Title: Phthalic anhydride

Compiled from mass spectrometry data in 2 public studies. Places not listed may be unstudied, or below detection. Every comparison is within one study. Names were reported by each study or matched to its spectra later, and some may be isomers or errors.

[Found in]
mother bulb (Corydalis yanhusuo): 1 study
son bulb (Corydalis yanhusuo): 1 study
fruit (Eriobotrya japonica): 1 study